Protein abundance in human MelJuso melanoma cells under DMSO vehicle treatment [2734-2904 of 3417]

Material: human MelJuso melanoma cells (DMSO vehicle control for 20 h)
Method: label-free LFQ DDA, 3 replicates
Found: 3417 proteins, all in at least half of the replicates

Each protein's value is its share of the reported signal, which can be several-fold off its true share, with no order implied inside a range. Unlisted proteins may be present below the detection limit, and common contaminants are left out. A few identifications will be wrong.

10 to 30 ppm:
{"Symbol": "ACOT8", "Accession": "O14734", "Description": "Acyl-coenzyme A thioesterase 8"}
{"Symbol": "AGFG1", "Accession": "P52594", "Description": "Arf-GAP domain and FG repeat-containing protein 1"}
{"Symbol": "ALDH1L2", "Accession": "Q3SY69", "Description": "Mitochondrial 10-formyltetrahydrofolate dehydrogenase"}
{"Symbol": "ALG5", "Accession": "Q9Y673", "Description": "Dolichyl-phosphate beta-glucosyltransferase"}
{"Symbol": "AP1G2", "Accession": "O75843", "Description": "AP-1 complex subunit gamma-like 2"}
{"Symbol": "APPL1", "Accession": "Q9UKG1", "Description": "DCC-interacting protein 13-alpha"}
{"Symbol": "ARMC6", "Accession": "Q6NXE6", "Description": "Armadillo repeat-containing protein 6"}
{"Symbol": "BLTP3B", "Accession": "A0JNW5", "Description": "Bridge-like lipid transfer protein family member 3B"}
{"Symbol": "BRAT1", "Accession": "Q6PJG6", "Description": "Integrator complex assembly factor BRAT1"}
{"Symbol": "C11orf54/MED17", "Accession": "Q9H0W9", "Description": "Ester hydrolase C11orf54"}
{"Symbol": "CCNK", "Accession": "O75909", "Description": "Cyclin-K"}
{"Symbol": "CHMP6", "Accession": "Q96FZ7", "Description": "Charged multivesicular body protein 6"}
{"Symbol": "CNOT4", "Accession": "O95628", "Description": "CCR4-NOT transcription complex subunit 4"}
{"Symbol": "CNTNAP1", "Accession": "P78357", "Description": "Contactin-associated protein 1"}
{"Symbol": "COMMD3", "Accession": "Q9UBI1", "Description": "COMM domain-containing protein 3"}
{"Symbol": "COQ9", "Accession": "O75208", "Description": "Ubiquinone biosynthesis protein COQ9, mitochondrial"}
{"Symbol": "DCK", "Accession": "P27707", "Description": "Deoxycytidine kinase"}
{"Symbol": "DCXR", "Accession": "Q7Z4W1", "Description": "L-xylulose reductase"}
{"Symbol": "DHX8", "Accession": "Q14562", "Description": "ATP-dependent RNA helicase DHX8"}
{"Symbol": "DNAJC17", "Accession": "Q9NVM6", "Description": "DnaJ homolog subfamily C member 17"}
{"Symbol": "DST", "Accession": "Q03001", "Description": "Dystonin"}
{"Symbol": "EMC8", "Accession": "O43402", "Description": "ER membrane protein complex subunit 8"}
{"Symbol": "ERBIN", "Accession": "Q96RT1", "Description": "Erbin"}
{"Symbol": "ERC1", "Accession": "Q8IUD2", "Description": "ELKS/Rab6-interacting/CAST family member 1"}
{"Symbol": "EXOSC1", "Accession": "Q9Y3B2", "Description": "Exosome complex component CSL4"}
{"Symbol": "FAM91A1", "Accession": "Q658Y4", "Description": "Protein FAM91A1"}
{"Symbol": "GAK", "Accession": "O14976", "Description": "Cyclin-G-associated kinase"}
{"Symbol": "GATAD2A", "Accession": "Q86YP4", "Description": "Transcriptional repressor p66-alpha"}
{"Symbol": "GMPPA", "Accession": "Q96IJ6", "Description": "Mannose-1-phosphate guanylyltransferase regulatory subunit alpha"}
{"Symbol": "GNS", "Accession": "P15586", "Description": "N-acetylglucosamine-6-sulfatase"}
{"Symbol": "GTF2A2", "Accession": "P52657", "Description": "Transcription initiation factor IIA subunit 2"}
{"Symbol": "HGH1", "Accession": "Q9BTY7", "Description": "Protein HGH1 homolog"}
{"Symbol": "HMG20A", "Accession": "Q9NP66", "Description": "High mobility group protein 20A"}
{"Symbol": "HMGCS1", "Accession": "Q01581", "Description": "Hydroxymethylglutaryl-CoA synthase, cytoplasmic"}
{"Symbol": "HTRA2", "Accession": "O43464", "Description": "Serine protease HTRA2, mitochondrial"}
{"Symbol": "IBA57", "Accession": "Q5T440", "Description": "Iron-sulfur cluster assembly factor IBA57, mitochondrial"}
{"Symbol": "IKBIP", "Accession": "Q70UQ0", "Description": "Inhibitor of nuclear factor kappa-B kinase-interacting protein"}
{"Symbol": "IRGQ", "Accession": "Q8WZA9", "Description": "Immunity-related GTPase family Q protein"}
{"Symbol": "KCMF1", "Accession": "Q9P0J7", "Description": "E3 ubiquitin-protein ligase KCMF1"}
{"Symbol": "KDELR2/KDELR1", "Accession": "P33947", "Description": "ER lumen protein-retaining receptor 2"}
{"Symbol": "KLHDC4", "Accession": "Q8TBB5", "Description": "Kelch domain-containing protein 4"}
{"Symbol": "KNTC1", "Accession": "P50748", "Description": "Kinetochore-associated protein 1"}
{"Symbol": "LAMTOR3", "Accession": "Q9UHA4", "Description": "Ragulator complex protein LAMTOR3"}
{"Symbol": "LAMTOR5", "Accession": "O43504", "Description": "Ragulator complex protein LAMTOR5"}
{"Symbol": "LEMD2", "Accession": "Q8NC56", "Description": "LEM domain-containing protein 2"}
{"Symbol": "LPCAT3", "Accession": "Q6P1A2", "Description": "Lysophospholipid acyltransferase 5"}
{"Symbol": "LRATD2", "Accession": "Q96KN1", "Description": "Protein LRATD2"}
{"Symbol": "MALT1", "Accession": "Q9UDY8", "Description": "Mucosa-associated lymphoid tissue lymphoma translocation protein 1"}
{"Symbol": "MBD2", "Accession": "Q9UBB5", "Description": "Methyl-CpG-binding domain protein 2"}
{"Symbol": "MRPL51", "Accession": "Q4U2R6", "Description": "Large ribosomal subunit protein mL51"}
{"Symbol": "MRPL55", "Accession": "Q7Z7F7", "Description": "Large ribosomal subunit protein mL55"}
{"Symbol": "MRPS33", "Accession": "Q9Y291", "Description": "Small ribosomal subunit protein mS33"}
{"Symbol": "MT2A/MT1M/MT1X/…", "Accession": "P02795", "Description": "Metallothionein-2"}
{"Symbol": "NCBP3", "Accession": "Q53F19", "Description": "Nuclear cap-binding protein subunit 3"}
{"Symbol": "NHERF2", "Accession": "Q15599", "Description": "Na(+)/H(+) exchange regulatory cofactor NHE-RF2"}
{"Symbol": "PAIP2", "Accession": "Q9BPZ3", "Description": "Polyadenylate-binding protein-interacting protein 2"}
{"Symbol": "PGP", "Accession": "A6NDG6", "Description": "Glycerol-3-phosphate phosphatase"}
{"Symbol": "POLR1E", "Accession": "Q9GZS1", "Description": "DNA-directed RNA polymerase I subunit RPA49"}
{"Symbol": "PRKCI", "Accession": "P41743", "Description": "Protein kinase C iota type"}
{"Symbol": "PSMD10", "Accession": "O75832", "Description": "26S proteasome non-ATPase regulatory subunit 10"}
{"Symbol": "PYCR3", "Accession": "Q53H96", "Description": "Pyrroline-5-carboxylate reductase 3"}
{"Symbol": "RACGAP1", "Accession": "Q9H0H5", "Description": "Rac GTPase-activating protein 1"}
{"Symbol": "RIN1", "Accession": "Q13671", "Description": "Ras and Rab interactor 1"}
{"Symbol": "RNF20", "Accession": "Q5VTR2", "Description": "E3 ubiquitin-protein ligase BRE1A"}
{"Symbol": "RPGRIP1", "Accession": "Q96KN7", "Description": "X-linked retinitis pigmentosa GTPase regulator-interacting protein 1"}
{"Symbol": "RPRD1A", "Accession": "Q96P16", "Description": "Regulation of nuclear pre-mRNA domain-containing protein 1A"}
{"Symbol": "RRAS", "Accession": "P10301", "Description": "Ras-related protein R-Ras"}
{"Symbol": "SDE2", "Accession": "Q6IQ49", "Description": "Splicing regulator SDE2"}
{"Symbol": "SLC20A1", "Accession": "Q8WUM9", "Description": "Sodium-dependent phosphate transporter 1"}
{"Symbol": "SLC35F6", "Accession": "Q8N357", "Description": "Solute carrier family 35 member F6"}
{"Symbol": "SRBD1", "Accession": "Q8N5C6", "Description": "S1 RNA-binding domain-containing protein 1"}
{"Symbol": "STAM", "Accession": "Q92783", "Description": "Signal transducing adapter molecule 1"}
{"Symbol": "STIM2", "Accession": "Q9P246", "Description": "Stromal interaction molecule 2"}
{"Symbol": "STX5", "Accession": "Q13190", "Description": "Syntaxin-5"}
{"Symbol": "SURF2", "Accession": "Q15527", "Description": "Surfeit locus protein 2"}
{"Symbol": "TCIRG1", "Accession": "Q13488", "Description": "V-type proton ATPase 116 kDa subunit a 3"}
{"Symbol": "TMEM11", "Accession": "P17152", "Description": "Transmembrane protein 11, mitochondrial"}
{"Symbol": "TRNT1", "Accession": "Q96Q11", "Description": "CCA tRNA nucleotidyltransferase 1, mitochondrial"}
{"Symbol": "UBE2A", "Accession": "P49459", "Description": "Ubiquitin-conjugating enzyme E2 A"}
{"Symbol": "UBE2E3", "Accession": "Q969T4", "Description": "Ubiquitin-conjugating enzyme E2 E3"}
{"Symbol": "UBE2O", "Accession": "Q9C0C9", "Description": "(E3-independent) E2 ubiquitin-conjugating enzyme"}
{"Symbol": "UBE4A", "Accession": "Q14139", "Description": "Ubiquitin conjugation factor E4 A"}
{"Symbol": "UBL4A", "Accession": "P11441", "Description": "Ubiquitin-like protein 4A"}
{"Symbol": "URB2", "Accession": "Q14146", "Description": "Unhealthy ribosome biogenesis protein 2 homolog"}
{"Symbol": "WASHC4", "Accession": "Q2M389", "Description": "WASH complex subunit 4"}
{"Symbol": "ZBTB47", "Accession": "Q9UFB7", "Description": "Zinc finger and BTB domain-containing protein 47"}
{"Symbol": "ZC3H11A", "Accession": "O75152", "Description": "Zinc finger CCCH domain-containing protein 11A"}

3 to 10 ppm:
{"Symbol": "AAR2", "Protein id": "Q9Y312", "Description": "Protein AAR2 homolog"}
{"Symbol": "ABCF3", "Protein id": "Q9NUQ8", "Description": "ATP-binding cassette sub-family F member 3"}
{"Symbol": "ACP2", "Protein id": "P11117", "Description": "Lysosomal acid phosphatase"}
{"Symbol": "ACP6", "Protein id": "Q9NPH0", "Description": "Lysophosphatidic acid phosphatase type 6"}
{"Symbol": "ACTR10", "Protein id": "Q9NZ32", "Description": "Actin-related protein 10"}
{"Symbol": "AFG2A", "Protein id": "Q8NB90", "Description": "ATPase family gene 2 protein homolog A"}
{"Symbol": "AKT3", "Protein id": "Q9Y243", "Description": "RAC-gamma serine/threonine-protein kinase"}
{"Symbol": "ATP2B1", "Protein id": "P20020", "Description": "Plasma membrane calcium-transporting ATPase 1"}
{"Symbol": "BAIAP2", "Protein id": "Q9UQB8", "Description": "BAR/IMD domain-containing adapter protein 2"}
{"Symbol": "BCL2L1", "Protein id": "Q07817", "Description": "Bcl-2-like protein 1"}
{"Symbol": "BIRC6", "Protein id": "Q9NR09", "Description": "Dual E2 ubiquitin-conjugating enzyme/E3 ubiquitin-protein ligase BIRC6"}
{"Symbol": "C17orf75", "Protein id": "Q9HAS0", "Description": "Protein Njmu-R1"}
{"Symbol": "CAMK4", "Protein id": "Q16566", "Description": "Calcium/calmodulin-dependent protein kinase type IV"}
{"Symbol": "CD276", "Protein id": "Q5ZPR3", "Description": "CD276 antigen"}
{"Symbol": "CDC23", "Protein id": "Q9UJX2", "Description": "Cell division cycle protein 23 homolog"}
{"Symbol": "CHD2", "Protein id": "O14647", "Description": "Chromodomain-helicase-DNA-binding protein 2"}
{"Symbol": "CIAO2B", "Protein id": "Q9Y3D0", "Description": "Cytosolic iron-sulfur assembly component 2B"}
{"Symbol": "COX15", "Protein id": "Q7KZN9", "Description": "Heme A synthase COX15"}
{"Symbol": "CRLF3", "Protein id": "Q8IUI8", "Description": "Cytokine receptor-like factor 3"}
{"Symbol": "DBT", "Protein id": "P11182", "Description": "Lipoamide acyltransferase component of branched-chain alpha-keto acid dehydrogenase complex, mitochondrial"}
{"Symbol": "DCTN4", "Protein id": "Q9UJW0", "Description": "Dynactin subunit 4"}
{"Symbol": "DDX51", "Protein id": "Q8N8A6", "Description": "ATP-dependent RNA helicase DDX51"}
{"Symbol": "DDX52", "Protein id": "Q9Y2R4", "Description": "Probable ATP-dependent RNA helicase DDX52"}
{"Symbol": "DHCR24", "Protein id": "Q15392", "Description": "Delta(24)-sterol reductase"}
{"Symbol": "DHX16", "Protein id": "O60231", "Description": "Pre-mRNA-splicing factor ATP-dependent RNA helicase DHX16"}
{"Symbol": "DNAJC10", "Protein id": "Q8IXB1", "Description": "DnaJ homolog subfamily C member 10"}
{"Symbol": "DNM1", "Protein id": "Q05193", "Description": "Dynamin-1"}
{"Symbol": "DYNLL2", "Protein id": "Q96FJ2", "Description": "Dynein light chain 2, cytoplasmic"}
{"Symbol": "ERCC6L", "Protein id": "Q2NKX8", "Description": "DNA excision repair protein ERCC-6-like"}
{"Symbol": "ERLEC1", "Protein id": "Q96DZ1", "Description": "Endoplasmic reticulum lectin 1"}
{"Symbol": "FECH", "Protein id": "P22830", "Description": "Ferrochelatase, mitochondrial"}
{"Symbol": "FKBP5", "Protein id": "Q13451", "Description": "Peptidyl-prolyl cis-trans isomerase FKBP5"}
{"Symbol": "FMNL2", "Protein id": "Q96PY5", "Description": "Formin-like protein 2"}
{"Symbol": "FN3KRP", "Protein id": "Q9HA64", "Description": "Ketosamine-3-kinase"}
{"Symbol": "GNA13", "Protein id": "Q14344", "Description": "Guanine nucleotide-binding protein subunit alpha-13"}
{"Symbol": "GPN1", "Protein id": "Q9HCN4", "Description": "GPN-loop GTPase 1"}
{"Symbol": "GPX8", "Protein id": "Q8TED1", "Description": "Probable glutathione peroxidase 8"}
{"Symbol": "HAGH", "Protein id": "Q16775", "Description": "Hydroxyacylglutathione hydrolase, mitochondrial"}
{"Symbol": "LMCD1", "Protein id": "Q9NZU5", "Description": "LIM and cysteine-rich domains protein 1"}
{"Symbol": "LZIC", "Protein id": "Q8WZA0", "Description": "Protein LZIC"}
{"Symbol": "MAIP1", "Protein id": "Q8WWC4", "Description": "m-AAA protease-interacting protein 1, mitochondrial"}
{"Symbol": "MALSU1", "Protein id": "Q96EH3", "Description": "Mitochondrial assembly of ribosomal large subunit protein 1"}
{"Symbol": "MED18", "Protein id": "Q9BUE0", "Description": "Mediator of RNA polymerase II transcription subunit 18"}
{"Symbol": "MRPL50", "Protein id": "Q8N5N7", "Description": "Large ribosomal subunit protein mL50"}
{"Symbol": "MYLK", "Protein id": "Q15746", "Description": "Myosin light chain kinase, smooth muscle"}
{"Symbol": "NAA30", "Protein id": "Q147X3", "Description": "N-alpha-acetyltransferase 30"}
{"Symbol": "NAPG", "Protein id": "Q99747", "Description": "Gamma-soluble NSF attachment protein"}
{"Symbol": "NEK7", "Protein id": "Q8TDX7", "Description": "Serine/threonine-protein kinase Nek7"}
{"Symbol": "NME3", "Protein id": "Q13232", "Description": "Nucleoside diphosphate kinase 3"}
{"Symbol": "NT5C3A", "Protein id": "Q9H0P0", "Description": "Cytosolic 5'-nucleotidase 3A"}
{"Symbol": "NUDT1", "Protein id": "P36639", "Description": "Oxidized purine nucleoside triphosphate hydrolase"}
{"Symbol": "OSBPL9", "Protein id": "Q96SU4", "Description": "Oxysterol-binding protein-related protein 9"}
{"Symbol": "PEX11B", "Protein id": "O96011", "Description": "Peroxisomal membrane protein 11B"}
{"Symbol": "PLS1", "Protein id": "Q14651", "Description": "Plastin-1"}
{"Symbol": "POLA2", "Protein id": "Q14181", "Description": "DNA polymerase alpha subunit B"}
{"Symbol": "POLR1B", "Protein id": "Q9H9Y6", "Description": "DNA-directed RNA polymerase I subunit RPA2"}
{"Symbol": "PPP1R9B", "Protein id": "Q96SB3", "Description": "Neurabin-2"}
{"Symbol": "PPP2R5C", "Protein id": "Q13362", "Description": "Serine/threonine-protein phosphatase 2A 56 kDa regulatory subunit gamma isoform"}
{"Symbol": "PRIM1", "Protein id": "P49642", "Description": "DNA primase small subunit"}
{"Symbol": "RAMAC", "Protein id": "Q9BTL3", "Description": "RNA guanine-N7 methyltransferase activating subunit"}
{"Symbol": "RFT1", "Protein id": "Q96AA3", "Description": "Man(5)GlcNAc(2)-PP-dolichol translocation protein RFT1"}
{"Symbol": "RPAP1", "Protein id": "Q9BWH6", "Description": "RNA polymerase II-associated protein 1"}
{"Symbol": "SDF4", "Protein id": "Q9BRK5", "Description": "45 kDa calcium-binding protein"}
{"Symbol": "SEC24B", "Protein id": "O95487", "Description": "Protein transport protein Sec24B"}
{"Symbol": "SHROOM3", "Protein id": "Q8TF72", "Description": "Protein Shroom3"}
{"Symbol": "SLC35E1", "Protein id": "Q96K37", "Description": "Solute carrier family 35 member E1"}
{"Symbol": "SMYD5", "Protein id": "Q6GMV2", "Description": "Protein-lysine N-trimethyltransferase SMYD5"}
{"Symbol": "SNAPIN", "Protein id": "O95295", "Description": "SNARE-associated protein Snapin"}
{"Symbol": "SPOUT1", "Protein id": "Q5T280", "Description": "28S rRNA (uridine-N(3))-methyltransferase"}
{"Symbol": "SUGP2", "Protein id": "Q8IX01", "Description": "SURP and G-patch domain-containing protein 2"}
{"Symbol": "SYNJ2BP", "Protein id": "P57105", "Description": "Synaptojanin-2-binding protein"}
{"Symbol": "TBC1D10B", "Protein id": "Q4KMP7", "Description": "TBC1 domain family member 10B"}
{"Symbol": "TMEM106B", "Protein id": "Q9NUM4", "Description": "Transmembrane protein 106B"}
{"Symbol": "TMEM230", "Protein id": "Q96A57", "Description": "Transmembrane protein 230"}
{"Symbol": "TMTC3", "Protein id": "Q6ZXV5", "Description": "Protein O-mannosyl-transferase TMTC3"}
{"Symbol": "TOE1", "Protein id": "Q96GM8", "Description": "Target of EGR1 protein 1"}
{"Symbol": "TOM1L2", "Protein id": "Q6ZVM7", "Description": "TOM1-like protein 2"}
{"Symbol": "TOX4", "Protein id": "O94842", "Description": "TOX high mobility group box family member 4"}
{"Symbol": "TRAPPC3", "Protein id": "O43617", "Description": "Trafficking protein particle complex subunit 3"}
{"Symbol": "TRMT61A", "Protein id": "Q96FX7", "Description": "tRNA (adenine(58)-N(1))-methyltransferase catalytic subunit TRMT61A"}
{"Symbol": "TSPO", "Protein id": "P30536", "Description": "Translocator protein"}
{"Symbol": "UBE2Q1", "Protein id": "Q7Z7E8", "Description": "Ubiquitin-conjugating enzyme E2 Q1"}
{"Symbol": "UBR7", "Protein id": "Q8N806", "Description": "Putative E3 ubiquitin-protein ligase UBR7"}
{"Symbol": "ZMYM4", "Protein id": "Q5VZL5", "Description": "Zinc finger MYM-type protein 4"}